**Arabidopsis thaliana AMSH-like ubiquitin thioesterase 3 (AMSH3) [Q5PNU3]**

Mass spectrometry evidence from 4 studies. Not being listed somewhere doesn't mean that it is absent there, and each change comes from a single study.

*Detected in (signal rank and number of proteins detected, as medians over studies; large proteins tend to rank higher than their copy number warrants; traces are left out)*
- cell suspension culture | no. 2200 of 4800 (1 study)

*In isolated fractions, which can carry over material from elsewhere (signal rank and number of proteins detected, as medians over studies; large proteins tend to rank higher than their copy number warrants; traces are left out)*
- cell suspension culture, soluble fraction | no. 1600 of 6000 (1 study)

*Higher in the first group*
- nitrogen starvation vs control with nitrogen [Arabidopsis thaliana Col-0 plants]: 1.7x (n=4)
- carbon starvation vs control with carbon, in atg5 knockout [Arabidopsis thaliana plants]: 1.6x (n=4)
- nitrogen starvation vs control with nitrogen, in atg5 knockout [Arabidopsis thaliana plants]: 1.9x (n=4)
- nitrogen starvation vs control with nitrogen, in atg7 knockout [Arabidopsis thaliana plants]: 2x (n=4); this study has 2 more such comparisons

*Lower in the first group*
- lon1-1 mutant vs wild type Col-0 [8-day-old dark-grown seedlings of Arabidopsis thaliana]: 1.6x (n=3)